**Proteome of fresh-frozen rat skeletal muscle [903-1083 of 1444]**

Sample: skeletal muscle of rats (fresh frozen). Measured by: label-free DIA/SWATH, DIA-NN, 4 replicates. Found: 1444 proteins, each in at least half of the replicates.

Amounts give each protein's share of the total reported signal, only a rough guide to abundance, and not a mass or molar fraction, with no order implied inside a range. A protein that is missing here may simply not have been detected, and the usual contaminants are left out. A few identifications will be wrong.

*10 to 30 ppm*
Aarsd1 (Alanyl-tRNA editing protein Aarsd1); Abcf1 (ATP-binding cassette sub-family F member 1); Ablim2 (Actin-binding LIM protein 2); Acaa1b/Acaa1a (3-ketoacyl-CoA thiolase B, peroxisomal); Actr1a (Alpha-centractin); Acy1a (Aminoacylase-1A); Adhfe1 (Hydroxyacid-oxoacid transhydrogenase, mitochondrial); Adrm1 (Proteasomal ubiquitin receptor ADRM1); Alad (Delta-aminolevulinic acid dehydratase); Anp32b (Acidic leucine-rich nuclear phosphoprotein 32 family member B); Ap2a2 (AP-2 complex subunit alpha-2); Ap2m1 (AP-2 complex subunit mu); Apoa2 (Apolipoprotein A-II); Apoh (Beta-2-glycoprotein 1); Arcn1 (Coatomer subunit delta); Arfgap2 (ADP-ribosylation factor GTPase-activating protein 2); Armt1 (Damage-control phosphatase ARMT1); Arpc1a (Actin-related protein 2/3 complex subunit 1A); Arpp19 (cAMP-regulated phosphoprotein 19); As3mt (Arsenite methyltransferase); Atp2b1 (Plasma membrane calcium-transporting ATPase 1); Atp2b3 (Plasma membrane calcium-transporting ATPase 3); Atp6v1c1 (V-type proton ATPase subunit C 1); Bcam (Basal cell adhesion molecule); Bpnt1 (3'(2'),5'-bisphosphate nucleotidase 1); C4 (Complement C4); Ca4 (Carbonic anhydrase 4); Cald1 (Non-muscle caldesmon).
Cap1 (Adenylyl cyclase-associated protein 1); Cast (Calpastatin); Cd9 (CD9 antigen); Cdnf (Cerebral dopamine neurotrophic factor); Ces1c (Carboxylesterase 1C); Chordc1 (Cysteine and histidine-rich domain-containing protein 1); Clic1 (Chloride intracellular channel protein 1); Clic5 (Chloride intracellular channel protein 5); Clu (Clusterin); Col12a1 (Collagen alpha-1(XII) chain); Copb2 (Coatomer subunit beta'); Copg1 (Coatomer subunit gamma-1); Cops2 (COP9 signalosome complex subunit 2); Coq5 (2-methoxy-6-polyprenyl-1,4-benzoquinol methylase, mitochondrial); Coro6 (Coronin-6); Cpox (Oxygen-dependent coproporphyrinogen-III oxidase, mitochondrial); Csde1 (Cold shock domain-containing protein E1); Ctsb (Cathepsin B); Ddah1 (N(G),N(G)-dimethylarginine dimethylaminohydrolase 1); Ddah2 (Putative hydrolase DDAH2); Ddost (Dolichyl-diphosphooligosaccharide--protein glycosyltransferase 48 kDa subunit); Dhrs4 (Dehydrogenase/reductase SDR family member 4); Dpysl4 (Dihydropyrimidinase-related protein 4); Edf1 (Endothelial differentiation-related factor 1); Eif2s3 (Eukaryotic translation initiation factor 2 subunit 3, X-linked); Eif3c (Eukaryotic translation initiation factor 3 subunit C); Eif3d (Eukaryotic translation initiation factor 3 subunit D); Eif3g (Eukaryotic translation initiation factor 3 subunit G).
Eif5 (Eukaryotic translation initiation factor 5); Eml1 (Echinoderm microtubule-associated protein-like 1); Eml2 (Echinoderm microtubule-associated protein-like 2); Ephx1 (Epoxide hydrolase 1); Ephx2 (Bifunctional epoxide hydrolase 2); F2 (Prothrombin); Fbln5 (Fibulin-5); Fdps (Farnesyl pyrophosphate synthase); Fkbp4 (Peptidyl-prolyl cis-trans isomerase FKBP4); Fxn (Frataxin, mitochondrial); Glod4 (Glyoxalase domain-containing protein 4); Gmps (GMP synthase [glutamine-hydrolyzing]); Gnb2 (Guanine nucleotide-binding protein G(I)/G(S)/G(T) subunit beta-2); Gps1 (COP9 signalosome complex subunit 1); Grb2 (Growth factor receptor-bound protein 2); Grpel1 (GrpE protein homolog 1, mitochondrial); Gsk3b (Glycogen synthase kinase-3 beta); Gstk1 (Glutathione S-transferase kappa 1); Gstt2 (Glutathione S-transferase theta-2); Hibch (3-hydroxyisobutyryl-CoA hydrolase, mitochondrial); Hmox2 (Heme oxygenase 2); Hrg (Histidine-rich glycoprotein); Hsph1 (Heat shock protein 105 kDa); Iah1 (Isoamyl acetate-hydrolyzing esterase 1 homolog); Ide (Insulin-degrading enzyme); ifitm3 (Interferon-induced transmembrane protein 3); Ilk (Scaffold protein ILK); Impdh2 (Inosine-5'-monophosphate dehydrogenase 2).
Isoc1 (Isochorismatase domain-containing protein 1); Itih3 (Inter-alpha-trypsin inhibitor heavy chain H3); Kpna1 (Importin subunit alpha-5); Kras/Hras/Nras (GTPase KRas); Kyat1 (Kynurenine--oxoglutarate transaminase 1); Kyat3 (Kynurenine--oxoglutarate transaminase 3); Lamtor1 (Ragulator complex protein LAMTOR1); Lrrc39 (Leucine-rich repeat-containing protein 39); Lzic (Protein LZIC); Map1a (Microtubule-associated protein 1A); Mapkapk3 (MAP kinase-activated protein kinase 3); Mapre1 (Microtubule-associated protein RP/EB family member 1); Matr3 (Matrin-3); Mbnl2 (Muscleblind-like protein 2); Mecr (Enoyl-[acyl-carrier-protein] reductase, mitochondrial); Memo1 (Protein MEMO1); Mgll (Monoglyceride lipase); Mlip (Muscular LMNA-interacting protein); Mtfr1l (Mitochondrial fission regulator 1-like); Mtpn (Myotrophin); Mxra8 (Matrix remodeling-associated protein 8); Napa (Alpha-soluble NSF attachment protein); Nek7 (Serine/threonine-protein kinase Nek7); Nln (Neurolysin, mitochondrial); Nploc4 (Nuclear protein localization protein 4 homolog); Nucks1 (Nuclear ubiquitous casein and cyclin-dependent kinase substrate 1); Nudc (Nuclear migration protein nudC); Oplah (5-oxoprolinase).
Ostf1 (Osteoclast-stimulating factor 1); Pank4 (4'-phosphopantetheine phosphatase); Pc (Pyruvate carboxylase, mitochondrial); Pcyt1a (Choline-phosphate cytidylyltransferase A); Pdia4 (Protein disulfide-isomerase A4); Pecr (Peroxisomal trans-2-enoyl-CoA reductase); Plaa (Phospholipase A-2-activating protein); Pmpca (Mitochondrial-processing peptidase subunit alpha); Pmpcb (Mitochondrial-processing peptidase subunit beta); Por (NADPH--cytochrome P450 reductase); Ppif (Peptidyl-prolyl cis-trans isomerase F, mitochondrial); Ppm1a (Protein phosphatase 1A); Ppp1r7 (Protein phosphatase 1 regulatory subunit 7); Ppp2r2a/Ppp2r2d (Serine/threonine-protein phosphatase 2A 55 kDa regulatory subunit B alpha isoform); Ppp3cb (Serine/threonine-protein phosphatase 2B catalytic subunit beta isoform); Prkaa2 (5'-AMP-activated protein kinase catalytic subunit alpha-2); Prx (Periaxin); Prxl2a (Peroxiredoxin-like 2A); Psmb5 (Proteasome subunit beta type-5); Psmd9 (26S proteasome non-ATPase regulatory subunit 9); Psme2 (Proteasome activator complex subunit 2); Ptma (Prothymosin alpha); Ptpn11 (Tyrosine-protein phosphatase non-receptor type 11); Pura (Transcriptional activator protein Pur-alpha); Purb (Transcriptional regulator protein Pur-beta); Pxn (Paxillin); Qars1 (Glutamine--tRNA ligase); Rabggtb (Geranylgeranyl transferase type-2 subunit beta).
Rala (Ras-related protein Ral-A); Rnpep (Aminopeptidase B); Rps29 (Small ribosomal subunit protein uS14); S100a11 (Protein S100-A11); Sars1 (Serine--tRNA ligase, cytoplasmic); Scn4b (Sodium channel regulatory subunit beta-4); Sec22b (Vesicle-trafficking protein SEC22b); Septin2 (Septin-2); Serpina3n (Serine protease inhibitor A3N); Sh3glb1 (Endophilin-B1); Slc16a1 (Monocarboxylate transporter 1); Snd1 (Staphylococcal nuclease domain-containing protein 1); Snx27 (Sorting nexin-27); Snx3 (Sorting nexin-3); Spryd4 (SPRY domain-containing protein 4); Srprb (Signal recognition particle receptor subunit beta); Ssbp1 (Single-stranded DNA-binding protein, mitochondrial); Stoml2 (Stomatin-like protein 2, mitochondrial); Suox (Sulfite oxidase, mitochondrial); Thop1 (Thimet oligopeptidase); Timm10 (Mitochondrial import inner membrane translocase subunit Tim10); Timm21 (Mitochondrial import inner membrane translocase subunit Tim21); Tiprl (TIP41-like protein); Tmed10 (Transmembrane emp24 domain-containing protein 10); Tmed2 (Transmembrane emp24 domain-containing protein 2); Tmed9 (Transmembrane emp24 domain-containing protein 9); Tmem11 (Transmembrane protein 11, mitochondrial); Tmem126a (Transmembrane protein 126A).
Tomm40 (Mitochondrial import receptor subunit TOM40 homolog); Tomm70 (Mitochondrial import receptor subunit TOM70); Tsfm (Elongation factor Ts, mitochondrial); Ubqln1 (Ubiquilin-1); Uqcc3 (Ubiquinol-cytochrome-c reductase complex assembly factor 3); Uso1 (General vesicular transport factor p115); Usp7 (Ubiquitin carboxyl-terminal hydrolase 7); Vamp5 (Vesicle-associated membrane protein 5); Vps4a (Vacuolar protein sorting-associated protein 4A); Wars1 (Tryptophan--tRNA ligase, cytoplasmic); Xpnpep1 (Xaa-Pro aminopeptidase 1); Yars1 (Tyrosine--tRNA ligase, cytoplasmic); Ywhab (14-3-3 protein beta/alpha).